## Peptidyl-prolyl cis-trans isomerase (A8K2Q6) in Homo sapiens

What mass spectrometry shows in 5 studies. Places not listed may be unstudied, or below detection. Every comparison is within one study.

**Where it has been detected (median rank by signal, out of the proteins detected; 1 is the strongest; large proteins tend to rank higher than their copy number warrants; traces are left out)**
hTERT-BJ-5ta fibroblasts [no. 710 of 2300 (1 study)]
coronary artery smooth muscle cells [no. 970 of 3600 (2 studies, 850 to 1100)]
gingival fibroblasts (Homo sapiens with Human alphaherpesvirus 1) [no. 2700 of 5200 (1 study)]

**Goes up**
HSV-1 infection 48 h vs 0 h — human gingival fibroblasts cultured in vitro — 1.5x (n=3)

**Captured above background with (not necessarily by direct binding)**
TLR7 probe vs IgG control — streptavidin pull-downs of cell-surface proximity-labelled human MEL562 melanoma cells — quantified only in TLR7 probe (n=3)